**VSIG1 – V-set and immunoglobulin domain-containing protein 1 in Homo sapiens**

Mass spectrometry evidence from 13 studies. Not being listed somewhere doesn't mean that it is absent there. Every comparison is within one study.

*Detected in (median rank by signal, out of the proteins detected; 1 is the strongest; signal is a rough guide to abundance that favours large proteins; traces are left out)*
* esophagus; no. 2000 of 5800 (3 studies, 1400 to 2200)
* bile duct; no. 2600 of 4600 (1 study)
* pancreatic duct-like organoids; no. 3000 of 5200 (2 studies, 2800 to 3300)
* metastatic pancreatic ductal adenocarcinoma tumor; no. 4100 of 7000 (1 study)
* gastric cancer cell lines; no. 4300 of 7500 (1 study)

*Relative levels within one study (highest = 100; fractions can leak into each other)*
* HuH-1 cells 100, Hep3B cells 5

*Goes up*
* Barrett's esophagus vs normal esophagus [esophageal biopsies from humans]: 4.2x (n=5)
* neoplastic parenchyma vs histologically healthy acinar parenchyma [microdissected parenchymal regions of pancreas from pancreatic ductal adenocarcinoma patients]: 5x (n=9)
* day 59 duct-like organoids vs day 13 pancreatic progenitors [pancreatic cells differentiated in vitro from human embryonic stem cell line HUES8]: 6.3x (n=3)

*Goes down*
* TGFB1 (10 ng/mL, 48 h) vs untreated [human HCCLM3 hepatocellular carcinoma cells]: 4.1x (n=3)

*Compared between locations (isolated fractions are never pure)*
* ductal organoids vs exocrine tissue [Homo sapiens]: quantified only in Ductal organoids (n=2)